== Eubacterium maltosivorans proteome on 1,2-propanediol versus maltose (1 to 155 of 622) ==

The gut anaerobe Eubacterium maltosivorans was grown with either 1,2-propanediol or maltose as the added substrate, and whole-cell proteomes were compared by label-free quantification. Many bacteria break down 1,2-propanediol inside protein-shelled bacterial microcompartments. There a coenzyme B12-dependent diol dehydratase converts it to propionaldehyde, which is then turned into propanol and propionyl-CoA, and on to propionate. Maltose is a glucose disaccharide that some Firmicutes take up and phosphorylate through a phosphotransferase system before hydrolysis.

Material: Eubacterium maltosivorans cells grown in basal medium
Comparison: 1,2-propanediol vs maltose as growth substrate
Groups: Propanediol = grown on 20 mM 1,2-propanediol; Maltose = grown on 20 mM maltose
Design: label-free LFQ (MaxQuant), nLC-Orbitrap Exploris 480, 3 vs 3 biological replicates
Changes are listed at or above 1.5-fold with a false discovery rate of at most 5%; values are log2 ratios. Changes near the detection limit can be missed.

Of 1259 proteins tested, 298 were higher and 324 lower in “Propanediol” than in “Maltose”.

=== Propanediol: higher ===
{"id": "QCT72173.1", "description": "class II fructose-bisphosphate aldolase", "log2 fold change": "+10.4", "replicates agreeing": "3/3"}
{"id": "QCT72609.1", "description": "carbohydrate kinase", "log2 fold change": "+8.3", "replicates agreeing": "3/3"}
{"id": "QCT72610.1", "description": "dihydrofolate reductase", "log2 fold change": "+7.2", "replicates agreeing": "3/3"}
{"id": "QCT72611.1", "description": "L-fuculose-phosphate aldolase", "log2 fold change": "+7.1", "replicates agreeing": "3/3"}
{"id": "QCT70766.1", "description": "hypothetical protein CPZ25_005290", "log2 fold change": "+7.0", "replicates agreeing": "3/3"}
{"id": "QCT71657.1", "description": "transaldolase", "log2 fold change": "+5.7", "replicates agreeing": "3/3"}
{"id": "QCT72465.1", "description": "hypothetical protein CPZ25_014370", "log2 fold change": "+5.0", "replicates agreeing": "3/3"}
{"id": "QCT71770.1", "description": "flavoprotein", "log2 fold change": "+3.8", "replicates agreeing": "3/3"}
{"id": "QCT72876.1", "description": "ABC transporter ATP-binding protein", "log2 fold change": "+3.8", "replicates agreeing": "3/3"}
{"id": "QCT71768.1", "description": "cob(I)yrinic acid a,c-diamide adenosyltransferase", "log2 fold change": "+3.7", "replicates agreeing": "3/3"}
{"id": "QCT73000.1", "description": "FAD-binding oxidoreductase", "log2 fold change": "+3.6", "replicates agreeing": "3/3"}
{"id": "QCT72467.1", "description": "hypothetical protein CPZ25_014380", "log2 fold change": "+3.6", "replicates agreeing": "3/3"}
{"id": "QCT70768.1", "description": "OsmC family peroxiredoxin", "log2 fold change": "+3.5", "replicates agreeing": "3/3"}
{"id": "QCT71772.1", "description": "phosphate propanoyltransferase", "log2 fold change": "+3.4", "replicates agreeing": "3/3"}
{"id": "QCT71780.1", "description": "propanediol utilization microcompartment protein PduA", "log2 fold change": "+3.2", "replicates agreeing": "3/3"}
{"id": "QCT70911.1", "description": "hypothetical protein CPZ25_006070", "log2 fold change": "+3.2", "replicates agreeing": "3/3"}
{"id": "QCT73642.1", "description": "aldehyde dehydrogenase EutE", "log2 fold change": "+2.9", "replicates agreeing": "3/3"}
{"id": "QCT72276.1", "description": "methylthioribose kinase MtnK1", "log2 fold change": "+2.9", "replicates agreeing": "3/3"}
{"id": "QCT71779.1", "description": "propanediol utilization microcompartment protein PduB", "log2 fold change": "+2.9", "replicates agreeing": "3/3"}
{"id": "QCT72095.1", "description": "butanol dehydrogenase", "log2 fold change": "+2.9", "replicates agreeing": "3/3"}
{"id": "QCT72048.1", "description": "3-oxoacyl-ACP reductase", "log2 fold change": "+2.9", "replicates agreeing": "3/3"}
{"id": "QCT71995.1", "description": "bacteriocin", "log2 fold change": "+2.8", "replicates agreeing": "3/3"}
{"id": "QCT71776.1", "description": "propanediol dehydratase small subunit PduE", "log2 fold change": "+2.8", "replicates agreeing": "3/3"}
{"id": "QCT71997.1", "description": "UPF0182 family protein", "log2 fold change": "+2.8", "replicates agreeing": "3/3"}
{"id": "QCT71778.1", "description": "propanediol dehydratase large subunit PduC", "log2 fold change": "+2.7", "replicates agreeing": "3/3"}
{"id": "QCT72321.1", "description": "hypothetical protein CPZ25_013610", "log2 fold change": "+2.6", "replicates agreeing": "3/3"}
{"id": "QCT72471.1", "description": "alpha-amylase", "log2 fold change": "+2.6", "replicates agreeing": "3/3"}
{"id": "QCT71775.1", "description": "diol dehydratase reactivase subunit alpha", "log2 fold change": "+2.6", "replicates agreeing": "3/3"}
{"id": "QCT71767.1", "description": "electron transport complex protein RnfC", "log2 fold change": "+2.5", "replicates agreeing": "3/3"}
{"id": "QCT72643.1", "description": "Asp23/Gls24 family envelope stress response protein", "log2 fold change": "+2.5", "replicates agreeing": "3/3"}
{"id": "QCT73641.1", "description": "propanediol utilization protein", "log2 fold change": "+2.4", "replicates agreeing": "3/3"}
{"id": "QCT70117.1", "description": "lactaldehyde reductase", "log2 fold change": "+2.3", "replicates agreeing": "3/3"}
{"id": "QCT70743.1", "description": "nickel ABC transporter, nickel/metallophore periplasmic binding protein", "log2 fold change": "+2.3", "replicates agreeing": "3/3"}
{"id": "QCT73384.1", "description": "fructose bisphosphate aldolase", "log2 fold change": "+2.3", "replicates agreeing": "3/3"}
{"id": "QCT73509.1", "description": "BMC domain-containing protein", "log2 fold change": "+2.3", "replicates agreeing": "3/3"}
{"id": "QCT70797.1", "description": "DUF2184 domain-containing protein", "log2 fold change": "+2.2", "replicates agreeing": "3/3"}
{"id": "QCT71683.1", "description": "hypothetical protein CPZ25_010205", "log2 fold change": "+2.2", "replicates agreeing": "3/3"}
{"id": "QCT72843.1", "description": "hypothetical protein CPZ25_016445", "log2 fold change": "+2.1", "replicates agreeing": "3/3"}
{"id": "QCT71885.1", "description": "phosphomethylpyrimidine synthase ThiC", "log2 fold change": "+2.1", "replicates agreeing": "3/3"}
{"id": "QCT73388.1", "description": "ABC transporter ATP-binding protein", "log2 fold change": "+2.1", "replicates agreeing": "3/3"}
{"id": "QCT69838.1", "description": "dihydrodipicolinate reductase", "log2 fold change": "+2.0", "replicates agreeing": "3/3"}
{"id": "QCT71660.1", "description": "arsenical resistance operon transcriptional repressor ArsD", "log2 fold change": "+1.9", "replicates agreeing": "3/3"}
{"id": "QCT71777.1", "description": "propanediol dehydratase medium subunit PduD", "log2 fold change": "+1.9", "replicates agreeing": "3/3"}
{"id": "QCT73365.1", "description": "transcriptional regulator", "log2 fold change": "+1.8", "replicates agreeing": "3/3"}
{"id": "QCT72407.1", "description": "PDZ domain-containing protein", "log2 fold change": "+1.8", "replicates agreeing": "3/3"}
{"id": "QCT70672.1", "description": "ATP-dependent protease subunit HslV", "log2 fold change": "+1.8", "replicates agreeing": "3/3"}
{"id": "QCT73034.1", "description": "BMC domain-containing protein", "log2 fold change": "+1.8", "replicates agreeing": "3/3"}
{"id": "QCT71098.1", "description": "FAD-dependent thymidylate synthase", "log2 fold change": "+1.8", "replicates agreeing": "3/3"}
{"id": "QCT72888.1", "description": "hypothetical protein CPZ25_016675", "log2 fold change": "+1.8", "replicates agreeing": "3/3"}
{"id": "QCT72448.1", "description": "FAD-binding protein", "log2 fold change": "+1.8", "replicates agreeing": "3/3"}
{"id": "QCT70954.1", "description": "trimethylamine methyltransferase", "log2 fold change": "+1.8", "replicates agreeing": "3/3"}
{"id": "QCT71869.1", "description": "transaldolase", "log2 fold change": "+1.8", "replicates agreeing": "3/3"}

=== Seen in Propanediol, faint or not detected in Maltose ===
{"id": "QCT72175.1", "protein name": "xylulose kinase", "replicates detected": "3/3"}
{"id": "QCT70571.1", "protein name": "pyridoxamine 5-phosphate oxidase family protein", "replicates detected": "3/3"}
{"id": "QCT73674.1", "protein name": "class II aldolase/adducin family protein", "replicates detected": "3/3"}
{"id": "QCT71367.1", "protein name": "4Fe-4S dicluster domain-containing protein", "replicates detected": "3/3"}
{"id": "QCT72174.1", "protein name": "ribulose-phosphate 3-epimerase", "replicates detected": "3/3"}
{"id": "QCT71769.1", "protein name": "ethanolamine utilization protein EutN", "replicates detected": "3/3"}
{"id": "QCT69786.1", "protein name": "putative DNA modification/repair radical SAM protein", "replicates detected": "3/3"}
{"id": "QCT70155.1", "protein name": "anaerobic sulfite reductase subunit A", "replicates detected": "3/3"}
{"id": "QCT69938.1", "protein name": "hypothetical protein CPZ25_000975", "replicates detected": "3/3"}
{"id": "QCT71771.1", "protein name": "ethanolamine utilization protein EutJ", "replicates detected": "3/3"}
{"id": "QCT71148.1", "protein name": "DUF45 domain-containing protein", "replicates detected": "3/3"}
{"id": "QCT71656.1", "protein name": "class II fructose-bisphosphate aldolase", "replicates detected": "3/3"}
{"id": "QCT71840.1", "protein name": "GGDEF domain-containing protein", "replicates detected": "3/3"}
{"id": "QCT71650.1", "protein name": "deoxyribose-phosphate aldolase", "replicates detected": "3/3"}
{"id": "QCT71649.1", "protein name": "carbohydrate kinase", "replicates detected": "3/3"}
{"id": "QCT71591.1", "protein name": "undecaprenyl-phosphate glucose phosphotransferase", "replicates detected": "3/3"}
{"id": "QCT73538.1", "protein name": "signal peptidase I", "replicates detected": "3/3"}
{"id": "QCT71676.1", "protein name": "hypothetical protein CPZ25_010170", "replicates detected": "3/3"}
{"id": "QCT71653.1", "protein name": "deoxyribose-phosphate aldolase", "replicates detected": "3/3"}
{"id": "QCT71211.1", "protein name": "hypothetical protein CPZ25_007680", "replicates detected": "3/3"}
{"id": "QCT71310.1", "protein name": "tungsten ABC transporter substrate-binding protein", "replicates detected": "3/3"}
{"id": "QCT72447.1", "protein name": "peroxiredoxin", "replicates detected": "3/3"}

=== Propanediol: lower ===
{"gene or accession": "QCT71340.1", "protein name": "hypothetical protein CPZ25_008350", "log2 fold change": -13.7, "replicates agreeing": "3/3"}
{"gene or accession": "QCT71350.1", "protein name": "hypothetical protein CPZ25_008400", "log2 fold change": -9.6, "replicates agreeing": "3/3"}
{"gene or accession": "QCT73395.1", "protein name": "3-methyl-2-oxobutanoate dehydrogenase subunit VorB", "log2 fold change": -9.0, "replicates agreeing": "3/3"}
{"gene or accession": "QCT73396.1", "protein name": "2-oxoglutarate oxidoreductase", "log2 fold change": -7.8, "replicates agreeing": "2/2"}
{"gene or accession": "QCT69869.1", "protein name": "hypothetical protein CPZ25_000625", "log2 fold change": -7.4, "replicates agreeing": "3/3"}
{"gene or accession": "QCT73392.1", "protein name": "Glu/Leu/Phe/Val dehydrogenase", "log2 fold change": -7.4, "replicates agreeing": "3/3"}
{"gene or accession": "QCT71978.1", "protein name": "hypothetical protein CPZ25_011795", "log2 fold change": -6.5, "replicates agreeing": "3/3"}
{"gene or accession": "QCT70773.1", "protein name": "glycerate kinase", "log2 fold change": -5.5, "replicates agreeing": "3/3"}
{"gene or accession": "QCT73398.1", "protein name": "4-hydroxybutyrate--acetyl-CoA CoA transferase", "log2 fold change": -5.4, "replicates agreeing": "2/2"}
{"gene or accession": "QCT71691.1", "protein name": "ABC transporter ATP-binding protein", "log2 fold change": -5.0, "replicates agreeing": "3/3"}
{"gene or accession": "QCT72385.1", "protein name": "hypothetical protein CPZ25_013940", "log2 fold change": -4.8, "replicates agreeing": "3/3"}
{"gene or accession": "QCT72080.1", "protein name": "DUF348 domain-containing protein", "log2 fold change": -4.0, "replicates agreeing": "2/2"}
{"gene or accession": "QCT69812.1", "protein name": "hypothetical protein CPZ25_000335", "log2 fold change": -3.9, "replicates agreeing": "3/3"}
{"gene or accession": "QCT72004.1", "protein name": "5,10-methylenetetrahydrofolate reductase", "log2 fold change": -3.8, "replicates agreeing": "3/3"}
{"gene or accession": "QCT72005.1", "protein name": "bifunctional 5,10-methylenetetrahydrofolate dehydrogenase/5,10-methenyltetrahydrofolate cyclohydrolase", "log2 fold change": -3.6, "replicates agreeing": "3/3"}
{"gene or accession": "QCT71346.1", "protein name": "alanine:cation symporter family protein", "log2 fold change": -3.3, "replicates agreeing": "2/2"}
{"gene or accession": "QCT72282.1", "protein name": "FAD-binding protein", "log2 fold change": -3.2, "replicates agreeing": "3/3"}
{"gene or accession": "QCT72370.1", "protein name": "trimethylamine methyltransferase", "log2 fold change": -3.1, "replicates agreeing": "3/3"}
{"gene or accession": "QCT70989.1", "protein name": "transcriptional repressor", "log2 fold change": -3.1, "replicates agreeing": "3/3"}
{"gene or accession": "QCT72002.1", "protein name": "dihydrolipoyl dehydrogenase", "log2 fold change": -3.1, "replicates agreeing": "3/3"}
{"gene or accession": "QCT72347.1", "protein name": "trimethylamine methyltransferase", "log2 fold change": -3.0, "replicates agreeing": "3/3"}
{"gene or accession": "QCT70138.1", "protein name": "4Fe-4S dicluster domain-containing protein", "log2 fold change": -3.0, "replicates agreeing": "3/3"}
{"gene or accession": "QCT72977.1", "protein name": "hypothetical protein CPZ25_017130", "log2 fold change": -2.9, "replicates agreeing": "3/3"}
{"gene or accession": "QCT72003.1", "protein name": "5,10-methylenetetrahydrofolate reductase", "log2 fold change": -2.9, "replicates agreeing": "3/3"}
{"gene or accession": "QCT70163.1", "protein name": "amino acid adenylation domain-containing protein", "log2 fold change": -2.9, "replicates agreeing": "3/3"}
{"gene or accession": "QCT71440.1", "protein name": "hypothetical protein CPZ25_008885", "log2 fold change": -2.9, "replicates agreeing": "2/2"}
{"gene or accession": "QCT71666.1", "protein name": "class I SAM-dependent methyltransferase", "log2 fold change": -2.9, "replicates agreeing": "3/3"}
{"gene or accession": "QCT72449.1", "protein name": "hypothetical protein CPZ25_014280", "log2 fold change": -2.8, "replicates agreeing": "3/3"}
{"gene or accession": "QCT73260.1", "protein name": "CO dehydrogenase/CO-methylating acetyl-CoA synthase complex subunit beta", "log2 fold change": -2.8, "replicates agreeing": "3/3"}
{"gene or accession": "QCT72421.1", "protein name": "PTS sorbitol transporter subunit IIB", "log2 fold change": -2.8, "replicates agreeing": "3/3"}
{"gene or accession": "QCT72007.1", "protein name": "formate--tetrahydrofolate ligase", "log2 fold change": -2.7, "replicates agreeing": "3/3"}
{"gene or accession": "QCT70143.1", "protein name": "4Fe-4S dicluster domain-containing protein", "log2 fold change": -2.7, "replicates agreeing": "3/3"}
{"gene or accession": "QCT70142.1", "protein name": "NADH-quinone oxidoreductase subunit NuoF", "log2 fold change": -2.7, "replicates agreeing": "3/3"}
{"gene or accession": "QCT73258.1", "protein name": "carbon-monoxide dehydrogenase catalytic subunit", "log2 fold change": -2.6, "replicates agreeing": "3/3"}
{"gene or accession": "QCT70139.1", "protein name": "aldehyde ferredoxin oxidoreductase", "log2 fold change": -2.6, "replicates agreeing": "3/3"}
{"gene or accession": "QCT72146.1", "protein name": "class I SAM-dependent methyltransferase", "log2 fold change": -2.6, "replicates agreeing": "3/3"}
{"gene or accession": "QCT70613.1", "protein name": "molybdopterin-binding protein", "log2 fold change": -2.6, "replicates agreeing": "3/3"}
{"gene or accession": "QCT70728.1", "protein name": "nucleotide sugar dehydrogenase", "log2 fold change": -2.5, "replicates agreeing": "3/3"}
{"gene or accession": "QCT72663.1", "protein name": "hypothetical protein CPZ25_015445", "log2 fold change": -2.4, "replicates agreeing": "3/3"}
{"gene or accession": "QCT72639.1", "protein name": "metal ABC transporter ATP-binding protein", "log2 fold change": -2.4, "replicates agreeing": "3/3"}
{"gene or accession": "QCT69783.1", "protein name": "L-serine ammonia-lyase, iron-sulfur-dependent, subunit alpha", "log2 fold change": -2.4, "replicates agreeing": "3/3"}
{"gene or accession": "QCT72006.1", "protein name": "sugar ABC transporter substrate-binding protein", "log2 fold change": -2.3, "replicates agreeing": "3/3"}
{"gene or accession": "QCT72001.1", "protein name": "glycine cleavage system protein GcvH", "log2 fold change": -2.3, "replicates agreeing": "3/3"}
{"gene or accession": "QCT69784.1", "protein name": "cytidine deaminase", "log2 fold change": -2.3, "replicates agreeing": "3/3"}
{"gene or accession": "QCT71966.1", "protein name": "hypothetical protein CPZ25_011725", "log2 fold change": -2.2, "replicates agreeing": "3/3"}
{"gene or accession": "QCT70114.1", "protein name": "heme-binding protein", "log2 fold change": -2.2, "replicates agreeing": "3/3"}
{"gene or accession": "QCT72068.1", "protein name": "DUF362 domain-containing protein", "log2 fold change": -2.2, "replicates agreeing": "3/3"}
{"gene or accession": "QCT73255.1", "protein name": "acetyl-CoA synthase subunit delta", "log2 fold change": -2.2, "replicates agreeing": "3/3"}
{"gene or accession": "QCT71781.1", "protein name": "DNA-binding response regulator", "log2 fold change": -2.2, "replicates agreeing": "3/3"}
{"gene or accession": "QCT71402.1", "protein name": "hypothetical protein CPZ25_008680", "log2 fold change": -2.2, "replicates agreeing": "2/2"}
{"gene or accession": "QCT69782.1", "protein name": "L-serine ammonia-lyase, iron-sulfur-dependent, subunit beta", "log2 fold change": -2.1, "replicates agreeing": "3/3"}
{"gene or accession": "QCT72984.1", "protein name": "(2Fe-2S) ferredoxin domain-containing protein", "log2 fold change": -2.1, "replicates agreeing": "3/3"}

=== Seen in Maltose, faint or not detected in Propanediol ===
{"gene or accession": "QCT71344.1", "protein name": "6-phospho-alpha-glucosidase", "replicates detected": "3/3"}
{"gene or accession": "QCT71349.1", "protein name": "hypothetical protein CPZ25_008395", "replicates detected": "3/3"}
{"gene or accession": "QCT72234.1", "protein name": "30S ribosomal protein S18", "replicates detected": "3/3"}
{"gene or accession": "QCT71345.1", "protein name": "PTS alpha-glucoside transporter subunit IIBC", "replicates detected": "3/3"}
{"gene or accession": "QCT71343.1", "protein name": "MurR/RpiR family transcriptional regulator", "replicates detected": "3/3"}
{"gene or accession": "QCT70919.1", "protein name": "ferrous iron transport protein A", "replicates detected": "3/3"}
{"gene or accession": "QCT71342.1", "protein name": "MurR/RpiR family transcriptional regulator", "replicates detected": "3/3"}
{"gene or accession": "QCT70315.1", "protein name": "PDZ domain-containing protein", "replicates detected": "3/3"}
{"gene or accession": "QCT73419.1", "protein name": "hypothetical protein CPZ25_019555", "replicates detected": "3/3"}
{"gene or accession": "QCT72588.1", "protein name": "trimethylamine methyltransferase", "replicates detected": "3/3"}
{"gene or accession": "QCT69791.1", "protein name": "hypothetical protein CPZ25_000225", "replicates detected": "3/3"}
{"gene or accession": "QCT73390.1", "protein name": "XRE family transcriptional regulator", "replicates detected": "3/3"}
{"gene or accession": "QCT70501.1", "protein name": "bifunctional 3,4-dihydroxy-2-butanone-4-phosphate synthase/GTP cyclohydrolase II", "replicates detected": "3/3"}
{"gene or accession": "QCT71783.1", "protein name": "biotin--[acetyl-CoA-carboxylase] ligase", "replicates detected": "3/3"}
{"gene or accession": "QCT73428.1", "protein name": "cupin domain-containing protein", "replicates detected": "3/3"}
{"gene or accession": "QCT70786.1", "protein name": "RnfABCDGE type electron transport complex subunit B", "replicates detected": "3/3"}
{"gene or accession": "QCT70725.1", "protein name": "DegT/DnrJ/EryC1/StrS family aminotransferase", "replicates detected": "3/3"}
{"gene or accession": "QCT71438.1", "protein name": "hypothetical protein CPZ25_008875", "replicates detected": "3/3"}
{"gene or accession": "QCT70044.1", "protein name": "anthranilate synthase component I", "replicates detected": "3/3"}
{"gene or accession": "QCT72685.1", "protein name": "hypothetical protein CPZ25_015560", "replicates detected": "3/3"}
{"gene or accession": "QCT72607.1", "protein name": "carbohydrate kinase", "replicates detected": "3/3"}
{"gene or accession": "QCT70340.1", "protein name": "methylated-DNA--[protein]-cysteine S-methyltransferase", "replicates detected": "3/3"}
{"gene or accession": "QCT72682.1", "protein name": "transposase", "replicates detected": "3/3"}
{"gene or accession": "QCT69861.1", "protein name": "PadR family transcriptional regulator", "replicates detected": "3/3"}
{"gene or accession": "QCT69988.1", "protein name": "xylulose kinase", "replicates detected": "3/3"}
{"gene or accession": "QCT70169.1", "protein name": "xylulokinase", "replicates detected": "3/3"}
{"gene or accession": "QCT71761.1", "protein name": "hypothetical protein CPZ25_010625", "replicates detected": "3/3"}
{"gene or accession": "QCT72369.1", "protein name": "hypothetical protein CPZ25_013860", "replicates detected": "3/3"}
{"gene or accession": "QCT71291.1", "protein name": "hypothetical protein CPZ25_008095", "replicates detected": "3/3"}

Higher on propanediol is a propanediol-utilization cluster: the diol dehydratase large and small subunits (PduC, PduE) and a reactivase subunit, a cob(I)yrinic acid a,c-diamide adenosyltransferase, phosphate propanoyltransferase and an EutE-type aldehyde dehydrogenase. The shell proteins PduA, PduB and EutN are also raised or seen only on propanediol, as is EutJ. On maltose, a 6-phospho-alpha-glucosidase, a PTS alpha-glucoside transporter IIBC subunit and two MurR/RpiR-family regulators are detected only there, along with several strongly maltose-associated hypothetical proteins. Several enzymes of the tetrahydrofolate branch of the Wood–Ljungdahl pathway are lower on propanediol.